## Extracellular vesicle proteins of human U266 versus MM.1S multiple myeloma cells

Both myeloma cell lines were placed in serum-free medium for 48 hours. Small extracellular vesicles were then purified from the conditioned medium by ultracentrifugation followed by a density gradient. U266 is a myeloma line that secretes IgE, and MM.1S is a glucocorticoid-sensitive line. The vesicle cargo of the two lines is compared directly.

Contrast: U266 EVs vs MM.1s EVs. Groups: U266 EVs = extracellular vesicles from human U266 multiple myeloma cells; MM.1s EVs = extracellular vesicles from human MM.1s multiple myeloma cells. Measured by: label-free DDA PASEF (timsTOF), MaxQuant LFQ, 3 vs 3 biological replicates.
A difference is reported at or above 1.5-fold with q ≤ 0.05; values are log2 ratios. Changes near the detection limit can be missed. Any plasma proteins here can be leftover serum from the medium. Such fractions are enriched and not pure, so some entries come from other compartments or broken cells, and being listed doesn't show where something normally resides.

Of 1425 proteins tested, 176 were higher and 152 lower in “U266 EVs” than in “MM.1s EVs”.

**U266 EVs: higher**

| gene | protein id | protein | log2 ratio |
| --- | --- | --- | --- |
| AHNAK | Q09666 | Neuroblast differentiation-associated protein AHNAK | +9.7 |
| INSR | P06213 | Insulin receptor | +7.9 |
| FLNB | O75369 | Filamin-B | +7.7 |
| ACTN1 | P12814 | Alpha-actinin-1 | +6.6 |
| CXCR4 | P61073 | C-X-C chemokine receptor type 4 | +6.3 |
| EHD3 | Q9NZN3 | EH domain-containing protein 3 | +5.5 |
| ASS1 | P00966 | Argininosuccinate synthase | +5.5 |
| PDCD4 | Q53EL6 | Programmed cell death protein 4 | +5.5 |
| HOMER3 | Q9NSC5 | Homer protein homolog 3 | +5.4 |
| PPP1R16B | Q96T49 | Protein phosphatase 1 regulatory inhibitor subunit 16B | +5.2 |
| WARS1 | P23381 | Tryptophan--tRNA ligase, cytoplasmic | +5.2 |
| GSTM1/GSTM4/GSTM5 | P09488 | Glutathione S-transferase Mu 1 | +5.1 |
| PKN1 | Q16512 | Serine/threonine-protein kinase N1 | +5.1 |
| VAT1 | Q99536 | Synaptic vesicle membrane protein VAT-1 homolog | +4.9 |
| NIBAN1 | Q9BZQ8 | Protein Niban 1 | +4.5 |
| PPP1R18 | Q6NYC8 | Phostensin | +4.4 |
| INPP5D | Q92835 | Phosphatidylinositol 3,4,5-trisphosphate 5-phosphatase 1 | +4.3 |
| ICAM1 | P05362 | Intercellular adhesion molecule 1 | +4.1 |
| GPX4 | P36969 | Phospholipid hydroperoxide glutathione peroxidase GPX4 | +3.9 |
| RENBP | P51606 | N-acylglucosamine 2-epimerase | +3.8 |
| RHOC | P08134 | Rho-related GTP-binding protein RhoC | +3.8 |
| SH3KBP1 | Q96B97 | SH3 domain-containing kinase-binding protein 1 | +3.7 |
| ITGA4 | P13612 | Integrin alpha-4 | +3.7 |
| MYO1D | O94832 | Unconventional myosin-Id | +3.7 |
| STK10 | O94804 | Serine/threonine-protein kinase 10 | +3.6 |
| STAT1 | P42224 | Signal transducer and activator of transcription 1-alpha/beta | +3.5 |
| NT5E | P21589 | 5'-nucleotidase | +3.5 |
| FLNA | P21333 | Filamin-A | +3.4 |
| IMPA1 | P29218 | Inositol monophosphatase 1 | +3.4 |
| CAST | P20810 | Calpastatin | +3.4 |
| SQSTM1 | Q13501 | Sequestosome-1 | +3.3 |
| CAD | P27708 | Multifunctional protein CAD | +3.3 |
| G6PD | P11413 | Glucose-6-phosphate 1-dehydrogenase | +3.2 |
| DDX19A/DDX19B | Q9NUU7 | ATP-dependent RNA helicase DDX19A | +3.2 |
| MARCKS | P29966 | Myristoylated alanine-rich C-kinase substrate | +3.2 |
| SLK | Q9H2G2 | STE20-like serine/threonine-protein kinase | +3.2 |
| STXBP3 | O00186 | Syntaxin-binding protein 3 | +3.0 |
| ZDHHC5 | Q9C0B5 | Palmitoyltransferase ZDHHC5 | +3.0 |
| CD28 | P10747 | T-cell-specific surface glycoprotein CD28 | +3.0 |
| FKBP3 | Q00688 | Peptidyl-prolyl cis-trans isomerase FKBP3 | +3.0 |
| ITGB1 | P05556 | Integrin beta-1 | +3.0 |
| EIF5 | P55010 | Eukaryotic translation initiation factor 5 | +3.0 |
| ATOX1 | O00244 | Copper transport protein ATOX1 | +2.9 |
| PCMT1 | P22061 | Protein-L-isoaspartate(D-aspartate) O-methyltransferase | +2.9 |
| PDAP1 | Q13442 | 28 kDa heat- and acid-stable phosphoprotein | +2.9 |
| EIF2B1 | Q14232 | Translation initiation factor eIF2B subunit alpha | +2.9 |
| PEX19 | P40855 | Peroxisomal biogenesis factor 19 | +2.8 |
| ARHGAP45 | Q92619 | Rho GTPase-activating protein 45 | +2.8 |
| ARHGAP17 | Q68EM7 | Rho GTPase-activating protein 17 | +2.8 |
| SNX18 | Q96RF0 | Sorting nexin-18 | +2.8 |
| EPS15 | P42566 | Epidermal growth factor receptor substrate 15 | +2.8 |
| UBAP2L | Q14157 | Ubiquitin-associated protein 2-like | +2.7 |
| FMNL1 | O95466 | Formin-like protein 1 | +2.7 |
| NAA50 | Q9GZZ1 | N-alpha-acetyltransferase 50 | +2.7 |
| TBC1D15 | Q8TC07 | TBC1 domain family member 15 | +2.6 |
| EPB41 | P11171 | Protein 4.1 | +2.6 |
| UAP1 | Q16222 | UDP-N-acetylhexosamine pyrophosphorylase | +2.6 |
| EHBP1L1 | Q8N3D4 | EH domain-binding protein 1-like protein 1 | +2.6 |
| ABCC1 | P33527 | Multidrug resistance-associated protein 1 | +2.6 |
| PLEKHO2 | Q8TD55 | Pleckstrin homology domain-containing family O member 2 | +2.5 |
| SNAP23 | O00161 | Synaptosomal-associated protein 23 | +2.5 |
| DYNC1H1 | Q14204 | Cytoplasmic dynein 1 heavy chain 1 | +2.5 |
| KPNA4 | O00629 | Importin subunit alpha-3 | +2.5 |
| EHD1 | Q9H4M9 | EH domain-containing protein 1 | +2.5 |
| HLA-C | P10321 | HLA class I histocompatibility antigen, C alpha chain | +2.4 |
| SLC38A2 | Q96QD8 | Sodium-coupled neutral amino acid symporter 2 | +2.4 |
| EIF1/EIF1B | P41567 | Eukaryotic translation initiation factor 1 | +2.4 |
| GALM | Q96C23 | Galactose mutarotase | +2.4 |
| HARS1 | P12081 | Histidine--tRNA ligase, cytoplasmic | +2.3 |
| EIF2B2 | P49770 | Translation initiation factor eIF2B subunit beta | +2.2 |
| S100A4 | P26447 | Protein S100-A4 | +2.2 |
| TMEM30A | Q9NV96 | Cell cycle control protein 50A | +2.2 |
| IGF2R | P11717 | Cation-independent mannose-6-phosphate receptor | +2.1 |
| RAB35 | Q15286 | Ras-related protein Rab-35 | +2.1 |
| SNX6 | Q9UNH7 | Sorting nexin-6 | +2.1 |
| RHOB | P62745 | Rho-related GTP-binding protein RhoB | +2.1 |
| PNP | P00491 | Purine nucleoside phosphorylase | +2.1 |
| MPP1 | Q00013 | 55 kDa erythrocyte membrane protein | +2.1 |
| PTP4A1 | Q93096 | Protein tyrosine phosphatase type IVA 1 | +2.1 |
| ADH5 | P11766 | Alcohol dehydrogenase class-3 | +2.1 |
| GGCT | O75223 | Gamma-glutamylcyclotransferase | +2.0 |
| GET3 | O43681 | ATPase GET3 | +2.0 |
| CPNE3 | O75131 | Copine-3 | +2.0 |
| RHOG | P84095 | Rho-related GTP-binding protein RhoG | +2.0 |
| LYN | P07948 | Tyrosine-protein kinase Lyn | +2.0 |
| ARF6 | P62330 | ADP-ribosylation factor 6 | +2.0 |
| MAP2K1 | Q02750 | Dual specificity mitogen-activated protein kinase kinase 1 | +2.0 |
| STXBP2 | Q15833 | Syntaxin-binding protein 2 | +2.0 |
| CDC37 | Q16543 | Hsp90 co-chaperone Cdc37 | +1.9 |
| GCN1 | Q92616 | Stalled ribosome sensor GCN1 | +1.9 |
| YARS1 | P54577 | Tyrosine--tRNA ligase, cytoplasmic | +1.9 |
| PRC1 | O43663 | Protein regulator of cytokinesis 1 | +1.9 |
| SLC7A5 | Q01650 | Large neutral amino acids transporter small subunit 1 | +1.9 |
| PACSIN2 | Q9UNF0 | Protein kinase C and casein kinase substrate in neurons protein 2 | +1.9 |
| KPNA2 | P52292 | Importin subunit alpha-1 | +1.8 |
| SLC7A1 | P30825 | High affinity cationic amino acid transporter 1 | +1.8 |
| ANXA7 | P20073 | Annexin A7 | +1.8 |
| EZR | P15311 | Ezrin | +1.8 |
| NUDC | Q9Y266 | Nuclear migration protein nudC | +1.8 |
| NEDD8 | Q15843 | Ubiquitin-like protein NEDD8 | +1.7 |
| TFRC | P02786 | Transferrin receptor protein 1 | +1.7 |
| ACP1 | P24666 | Low molecular weight phosphotyrosine protein phosphatase | +1.7 |
| RALA | P11233 | Ras-related protein Ral-A | +1.7 |
| GNAI3 | P08754 | Guanine nucleotide-binding protein G(i) subunit alpha-3 | +1.7 |
| CSRP1 | P21291 | Cysteine and glycine-rich protein 1 | +1.7 |
| SCAMP4 | Q969E2 | Secretory carrier-associated membrane protein 4 | +1.7 |
| SCAMP2 | O15127 | Secretory carrier-associated membrane protein 2 | +1.7 |
| FUS | P35637 | RNA-binding protein FUS | +1.7 |
| PYGB | P11216 | Glycogen phosphorylase, brain form | +1.6 |
| TPD52L2 | O43399 | Tumor protein D54 | +1.6 |
| VTA1 | Q9NP79 | Vacuolar protein sorting-associated protein VTA1 homolog | +1.6 |
| CNP | P09543 | 2',3'-cyclic-nucleotide 3'-phosphodiesterase | +1.6 |
| SLC3A2 | P08195 | Amino acid transporter heavy chain SLC3A2 | +1.5 |
| ARFGEF2 | Q9Y6D5 | Brefeldin A-inhibited guanine nucleotide-exchange protein 2 | +1.5 |
| PBXIP1 | Q96AQ6 | Pre-B-cell leukemia transcription factor-interacting protein 1 | +1.5 |
| RAB18 | Q9NP72 | Ras-related protein Rab-18 | +1.5 |
| TXNL1 | O43396 | Thioredoxin-like protein 1 | +1.5 |
| MSN | P26038 | Moesin | +1.5 |
| NRAS | P01111 | GTPase NRas | +1.5 |
| STMN1 | P16949 | Stathmin | +1.5 |
| RPS6KA3 | P51812 | Ribosomal protein S6 kinase alpha-3 | +1.5 |
| MPI | P34949 | Mannose-6-phosphate isomerase | +1.4 |
| PFKP | Q01813 | ATP-dependent 6-phosphofructokinase, platelet type | +1.4 |
| GDI1 | P31150 | Rab GDP dissociation inhibitor alpha | +1.4 |
| PKM | P14618 | Pyruvate kinase PKM | +1.4 |
| BCAP31 | P51572 | B-cell receptor-associated protein 31 | +1.4 |
| ESYT1 | Q9BSJ8 | Extended synaptotagmin-1 | +1.4 |
| TMSB4X | P62328 | Thymosin beta-4 | +1.4 |
| EIF3J | O75822 | Eukaryotic translation initiation factor 3 subunit J | +1.4 |
| RAB5A | P20339 | Ras-related protein Rab-5A | +1.3 |
| IMPDH2 | P12268 | Inosine-5'-monophosphate dehydrogenase 2 | +1.3 |
| KPNB1 | Q14974 | Importin subunit beta-1 | +1.3 |
| CLIC4 | Q9Y696 | Chloride intracellular channel protein 4 | +1.3 |
| CLTA | P09496 | Clathrin light chain A | +1.3 |
| AHSA1 | O95433 | Activator of 90 kDa heat shock protein ATPase homolog 1 | +1.3 |
| RAB14 | P61106 | Ras-related protein Rab-14 | +1.2 |
| LGALS1 | P09382 | Galectin-1 | +1.2 |
| RAB7A | P51149 | Ras-related protein Rab-7a | +1.2 |
| PHGDH | O43175 | D-3-phosphoglycerate dehydrogenase | +1.2 |
| PRKCSH | P14314 | Glucosidase 2 subunit beta | +1.2 |
| EHD4 | Q9H223 | EH domain-containing protein 4 | +1.2 |
| NHERF1 | O14745 | Na(+)/H(+) exchange regulatory cofactor NHE-RF1 | +1.2 |
| SPTAN1 | Q13813 | Spectrin alpha chain, non-erythrocytic 1 | +1.2 |
| ERP29 | P30040 | Endoplasmic reticulum resident protein 29 | +1.2 |
| B2M | P61769 | Beta-2-microglobulin | +1.2 |
| IQGAP1 | P46940 | Ras GTPase-activating-like protein IQGAP1 | +1.1 |
| DYNLL1 | P63167 | Dynein light chain 1, cytoplasmic | +1.1 |
| PSME1 | Q06323 | Proteasome activator complex subunit 1 | +1.1 |
| CLIC1 | O00299 | Chloride intracellular channel protein 1 | +1.1 |
| DDX3X | O00571 | ATP-dependent RNA helicase DDX3X | +1.1 |
| TMSB10 | P63313 | Thymosin beta-10 | +1.0 |
| CHORDC1 | Q9UHD1 | Cysteine and histidine-rich domain-containing protein 1 | +1.0 |
| SLC16A1 | P53985 | Monocarboxylate transporter 1 | +1.0 |
| YWHAZ | P63104 | 14-3-3 protein zeta/delta | +1.0 |
| PRKAR1A | P10644 | cAMP-dependent protein kinase type I-alpha regulatory subunit | +1.0 |
| SH3BGRL3 | Q9H299 | SH3 domain-binding glutamic acid-rich-like protein 3 | +0.9 |
| CCT6A | P40227 | T-complex protein 1 subunit zeta | +0.9 |
| GARS1 | P41250 | Glycine--tRNA ligase | +0.8 |
| HSP90AA1 | P07900 | Heat shock protein HSP 90-alpha | +0.7 |
| CORO1A | P31146 | Coronin-1A | +0.6 |

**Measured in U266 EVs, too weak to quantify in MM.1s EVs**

| symbol | protein id | protein | replicates detected |
| --- | --- | --- | --- |
| PAGE2/PAGE2B | Q7Z2X7 | P antigen family member 2 | 3/3 |
| LGALS3 | P17931 | Galectin-3 | 3/3 |
| IGHE | P01854 | Immunoglobulin heavy constant epsilon | 3/3 |
| HVCN1 | Q96D96 | Voltage-gated hydrogen channel 1 | 3/3 |
| MAGEB2 | O15479 | Melanoma-associated antigen B2 | 3/3 |
| OAS3 | Q9Y6K5 | 2'-5'-oligoadenylate synthase 3 | 3/3 |
| PLIN3 | O60664 | Perilipin-3 | 3/3 |
| RANBP2/RGPD4/RNASEL/… | P49792 | E3 SUMO-protein ligase RanBP2 | 3/3 |
| UAP1L1 | Q3KQV9 | UDP-N-acetylhexosamine pyrophosphorylase-like protein 1 | 3/3 |
| THY1 | P04216 | Thy-1 membrane glycoprotein | 3/3 |
| CPVL | Q9H3G5 | Probable serine carboxypeptidase CPVL | 3/3 |
| CRYZ | Q08257 | Quinone oxidoreductase | 3/3 |
| PECAM1 | P16284 | Platelet endothelial cell adhesion molecule | 3/3 |
| GIPC1 | O14908 | PDZ domain-containing protein GIPC1 | 3/3 |
| TM9SF4 | Q92544 | Transmembrane 9 superfamily member 4 | 3/3 |
| GTSF1 | Q8WW33 | Gametocyte-specific factor 1 | 3/3 |

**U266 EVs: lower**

| gene | accession | protein | log2 ratio |
| --- | --- | --- | --- |
| CD9 | P21926 | CD9 antigen | -11.2 |
| TMT1A | Q9H8H3 | Thiol S-methyltransferase TMT1A | -7.9 |
| S100A11 | P31949 | Protein S100-A11 | -6.6 |
| LPXN | O60711 | Leupaxin | -5.3 |
| BASP1 | P80723 | Brain acid soluble protein 1 | -5.2 |
| ARHGDIB | P52566 | Rho GDP-dissociation inhibitor 2 | -5.0 |
| ACO2 | Q99798 | Aconitate hydratase, mitochondrial | -4.8 |
| TAGLN2 | P37802 | Transgelin-2 | -4.7 |
| KIF14 | Q15058 | Kinesin-like protein KIF14 | -4.3 |
| IDH2 | P48735 | Isocitrate dehydrogenase [NADP], mitochondrial | -4.2 |
| MZB1 | Q8WU39 | Marginal zone B- and B1-cell-specific protein | -4.1 |
| FABP5 | Q01469 | Fatty acid-binding protein 5 | -4.0 |
| IFI16 | Q16666 | Gamma-interferon-inducible protein 16 | -3.9 |
| CYCS | P99999 | Cytochrome c | -3.8 |
| RRBP1 | Q9P2E9 | Ribosome-binding protein 1 | -3.7 |
| PTPN6 | P29350 | Tyrosine-protein phosphatase non-receptor type 6 | -3.6 |
| ACADVL | P49748 | Very long-chain specific acyl-CoA dehydrogenase, mitochondrial | -3.6 |
| H1-5 | P16401 | Histone H1.5 | -3.5 |
| GSTK1 | Q9Y2Q3 | Glutathione S-transferase kappa 1 | -3.5 |
| FHL1 | Q13642 | Four and a half LIM domains protein 1 | -3.4 |
| ASNS | P08243 | Asparagine synthetase [glutamine-hydrolyzing] | -3.4 |
| DSTN | P60981 | Destrin | -3.3 |
| HADH | Q16836 | Hydroxyacyl-coenzyme A dehydrogenase, mitochondrial | -3.3 |
| DCPS | Q96C86 | m7GpppX diphosphatase | -3.3 |
| CLIC2 | O15247 | Chloride intracellular channel protein 2 | -3.3 |
| ITGB7 | P26010 | Integrin beta-7 | -3.3 |
| CIT | O14578 | Citron Rho-interacting kinase | -3.3 |
| BLVRA | P53004 | Biliverdin reductase A | -3.2 |
| PDXK | O00764 | Pyridoxal kinase | -3.1 |
| SEC23B | Q15437 | Protein transport protein Sec23B | -3.0 |
| MARCKSL1 | P49006 | MARCKS-related protein | -3.0 |
| S100A9 | P06702 | Protein S100-A9 | -3.0 |
| TALDO1 | P37837 | Transaldolase | -2.9 |
| SEPTIN9 | Q9UHD8 | Septin-9 | -2.9 |
| DBI | P07108 | Acyl-CoA-binding protein | -2.8 |
| PSPC1 | Q8WXF1 | Paraspeckle component 1 | -2.8 |
| SDHA | P31040 | Succinate dehydrogenase [ubiquinone] flavoprotein subunit, mitochondrial | -2.8 |
| ACAT1 | P24752 | Acetyl-CoA acetyltransferase, mitochondrial | -2.8 |
| CSTB | P04080 | Cystatin-B | -2.7 |
| U2AF2 | P26368 | Splicing factor U2AF 65 kDa subunit | -2.7 |
| TIMM13 | Q9Y5L4 | Mitochondrial import inner membrane translocase subunit Tim13 | -2.7 |
| CAPN1 | P07384 | Calpain-1 catalytic subunit | -2.6 |
| REEP5 | Q00765 | Receptor expression-enhancing protein 5 | -2.5 |
| EWSR1 | Q01844 | RNA-binding protein EWS | -2.5 |
| RBMX/RBMXL1 | P38159 | RNA-binding motif protein, X chromosome | -2.5 |
| LSR | Q86X29 | Lipolysis-stimulated lipoprotein receptor | -2.5 |
| CIB1 | Q99828 | Calcium and integrin-binding protein 1 | -2.5 |
| LMAN1 | P49257 | Protein ERGIC-53 | -2.5 |
| HMGB2 | P26583 | High mobility group protein B2 | -2.4 |
| HNRNPD | Q14103 | Heterogeneous nuclear ribonucleoprotein D0 | -2.4 |
| ABI1 | Q8IZP0 | Abl interactor 1 | -2.3 |
| DPP3 | Q9NY33 | Dipeptidyl peptidase 3 | -2.3 |
| ACTL6A | O96019 | Actin-like protein 6A | -2.3 |
| DAD1 | P61803 | Dolichyl-diphosphooligosaccharide--protein glycosyltransferase subunit DAD1 | -2.2 |
| LMNB2 | Q03252 | Lamin-B2 | -2.2 |
| PGM1 | P36871 | Phosphoglucomutase-1 | -2.2 |
| HPCAL1/HPCA | P37235 | Hippocalcin-like protein 1 | -2.2 |
| AK2 | P54819 | Adenylate kinase 2, mitochondrial | -2.2 |
| SLC30A1 | Q9Y6M5 | Proton-coupled zinc antiporter SLC30A1 | -2.2 |
| TKT | P29401 | Transketolase | -2.1 |
| CARMIL1 | Q5VZK9 | F-actin-uncapping protein LRRC16A | -2.1 |
| PPP2R2A | P63151 | Serine/threonine-protein phosphatase 2A 55 kDa regulatory subunit B alpha isoform | -2.1 |
| ARPC1A | Q92747 | Actin-related protein 2/3 complex subunit 1A | -2.1 |
| EPB41L2 | O43491 | Band 4.1-like protein 2 | -2.1 |
| BIN2 | Q9UBW5 | Bridging integrator 2 | -2.0 |
| ANKFY1 | Q9P2R3 | Rabankyrin-5 | -2.0 |
| TBL1XR1 | Q9BZK7 | F-box-like/WD repeat-containing protein TBL1XR1 | -2.0 |
| SYNGR2 | O43760 | Synaptogyrin-2 | -2.0 |
| HM13 | Q8TCT9 | Signal peptide peptidase | -2.0 |
| RTCB | Q9Y3I0 | RNA-splicing ligase RtcB homolog | -2.0 |
| TRIP10 | Q15642 | Cdc42-interacting protein 4 | -2.0 |
| ARPC5 | O15511 | Actin-related protein 2/3 complex subunit 5 | -2.0 |
| ENO2 | P09104 | Gamma-enolase | -1.9 |
| PRPS2 | P11908 | Ribose-phosphate pyrophosphokinase 2 | -1.9 |
| PCNA | P12004 | Proliferating cell nuclear antigen | -1.9 |
| SUB1 | P53999 | Activated RNA polymerase II transcriptional coactivator p15 | -1.8 |
| HLA-DRB1 | P01911 | HLA class II histocompatibility antigen, DRB1 beta chain | -1.8 |
| HMGB1/HMGB1P1 | P09429 | High mobility group protein B1 | -1.8 |
| HNRNPAB | Q99729 | Heterogeneous nuclear ribonucleoprotein A/B | -1.8 |
| PARP1 | P09874 | Poly [ADP-ribose] polymerase 1 | -1.8 |
| SHMT1 | P34896 | Serine hydroxymethyltransferase, cytosolic | -1.8 |
| DDX6 | P26196 | Probable ATP-dependent RNA helicase DDX6 | -1.7 |
| USO1 | O60763 | General vesicular transport factor p115 | -1.7 |
| CHMP4B | Q9H444 | Charged multivesicular body protein 4b | -1.7 |
| GMPS | P49915 | GMP synthase [glutamine-hydrolyzing] | -1.7 |
| EIF5A/EIF5AL1 | P63241 | Eukaryotic translation initiation factor 5A-1 | -1.6 |
| TPI1 | P60174 | Triosephosphate isomerase | -1.6 |
| EEF1D | P29692 | Elongation factor 1-delta | -1.6 |
| RPN2 | P04844 | Dolichyl-diphosphooligosaccharide--protein glycosyltransferase subunit 2 | -1.6 |
| FKBP4 | Q02790 | Peptidyl-prolyl cis-trans isomerase FKBP4 | -1.5 |
| GSTP1 | P09211 | Glutathione S-transferase P | -1.5 |
| VCP | P55072 | Transitional endoplasmic reticulum ATPase | -1.5 |
| TUBA4A | P68366 | Tubulin alpha-4A chain | -1.5 |
| FH | P07954 | Fumarate hydratase, mitochondrial | -1.5 |
| TWF2 | Q6IBS0 | Twinfilin-2 | -1.5 |
| FASN | P49327 | Fatty acid synthase | -1.4 |
| LDHB | P07195 | L-lactate dehydrogenase B chain | -1.4 |
| PPP1R12A | O14974 | Protein phosphatase 1 regulatory subunit 12A | -1.4 |
| RANGAP1 | P46060 | Ran GTPase-activating protein 1 | -1.3 |
| UBA1 | P22314 | Ubiquitin-like modifier-activating enzyme 1 | -1.3 |
| HNRNPA1/HNRNPA1L2 | P09651 | Heterogeneous nuclear ribonucleoprotein A1 | -1.3 |
| RPL22 | P35268 | Large ribosomal subunit protein eL22 | -1.3 |
| PAICS | P22234 | Bifunctional phosphoribosylaminoimidazole carboxylase/phosphoribosylaminoimidazole succinocarboxamide synthetase | -1.2 |
| GLIPR2 | Q9H4G4 | Golgi-associated plant pathogenesis-related protein 1 | -1.2 |
| PPA1 | Q15181 | Inorganic pyrophosphatase | -1.2 |
| ANP32B | Q92688 | Acidic leucine-rich nuclear phosphoprotein 32 family member B | -1.2 |
| ARPC4 | P59998 | Actin-related protein 2/3 complex subunit 4 | -1.2 |
| FMC1/LUC7L2 | Q96HJ9 | Protein FMC1 homolog | -1.2 |
| FDPS | P14324 | Farnesyl pyrophosphate synthase | -1.2 |
| APOBEC3C | Q9NRW3 | DNA dC->dU-editing enzyme APOBEC-3C | -1.2 |
| LCP1 | P13796 | Plastin-2 | -1.1 |
| NPLOC4 | Q8TAT6 | Nuclear protein localization protein 4 homolog | -1.1 |
| ARPC3 | O15145 | Actin-related protein 2/3 complex subunit 3 | -1.1 |
| GPI | P06744 | Glucose-6-phosphate isomerase | -1.1 |
| PRPS1 | P60891 | Ribose-phosphate pyrophosphokinase 1 | -1.1 |
| ACTR2 | P61160 | Actin-related protein 2 | -1.1 |
| ANXA6 | P08133 | Annexin A6 | -1.1 |
| PFKL | P17858 | ATP-dependent 6-phosphofructokinase, liver type | -1.1 |
| CAND1 | Q86VP6 | Cullin-associated NEDD8-dissociated protein 1 | -1.0 |
| EEF1G | P26641 | Elongation factor 1-gamma | -1.0 |
| ACTR3 | P61158 | Actin-related protein 3 | -1.0 |
| RPL30 | P62888 | Large ribosomal subunit protein eL30 | -1.0 |
| DDT/DDTL | P30046 | D-dopachrome decarboxylase | -1.0 |
| CD48 | P09326 | CD48 antigen | -1.0 |
| NANS | Q9NR45 | N-acetylneuraminate-9-phosphate synthase | -0.9 |
| NAGK | Q9UJ70 | N-acetyl-D-glucosamine kinase | -0.9 |
| PA2G4 | Q9UQ80 | Proliferation-associated protein 2G4 | -0.9 |
| GAPDH | P04406 | Glyceraldehyde-3-phosphate dehydrogenase | -0.9 |
| YWHAE | P62258 | 14-3-3 protein epsilon | -0.9 |
| EEF1B2 | P24534 | Elongation factor 1-beta | -0.9 |
| RAP2B | P61225 | Ras-related protein Rap-2b | -0.9 |
| VARS1 | P26640 | Valine--tRNA ligase | -0.9 |
| IPO5 | O00410 | Importin-5 | -0.8 |
| CSE1L | P55060 | Exportin-2 | -0.8 |
| RPL21 | P46778 | Large ribosomal subunit protein eL21 | -0.8 |
| GFPT1 | Q06210 | Glutamine--fructose-6-phosphate aminotransferase [isomerizing] 1 | -0.8 |
| RPL18A | Q02543 | Large ribosomal subunit protein eL20 | -0.8 |
| CTPS1 | P17812 | CTP synthase 1 | -0.8 |
| DPYSL2 | Q16555 | Dihydropyrimidinase-related protein 2 | -0.8 |
| ARPC2 | O15144 | Actin-related protein 2/3 complex subunit 2 | -0.8 |
| RPL9 | P32969 | Large ribosomal subunit protein uL6 | -0.8 |
| FARSB | Q9NSD9 | Phenylalanine--tRNA ligase beta subunit | -0.7 |
| PGK1 | P00558 | Phosphoglycerate kinase 1 | -0.6 |
| PFN1 | P07737 | Profilin-1 | -0.6 |

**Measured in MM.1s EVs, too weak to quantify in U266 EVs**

| gene | accession | name | replicates detected |
| --- | --- | --- | --- |
| SEMA4A | Q9H3S1 | Semaphorin-4A | 3/3 |
| GSTO1 | P78417 | Glutathione S-transferase omega-1 | 3/3 |
| SLC38A5 | Q8WUX1 | Sodium-coupled neutral amino acid transporter 5 | 3/3 |
| EVI2B | P34910 | Protein EVI2B | 3/3 |
| CRIP1 | P50238 | Cysteine-rich protein 1 | 3/3 |
| SLC25A11 | Q02978 | Mitochondrial 2-oxoglutarate/malate carrier protein | 3/3 |
| NCKAP1L | P55160 | Nck-associated protein 1-like | 3/3 |
| ACADM | P11310 | Medium-chain specific acyl-CoA dehydrogenase, mitochondrial | 3/3 |

The immunoglobulin epsilon heavy chain was detected only in U266 vesicles, which fits that line's IgE-secreting origin. The tetraspanin CD9 is far higher in MM.1S vesicles. U266 vesicles carry more adhesion and homing molecules such as ITGA4, ICAM1 and CXCR4, and fewer mitochondrial enzymes; that difference may partly reflect how much mitochondrial material was co-isolated, and each line stands for a single patient's tumour.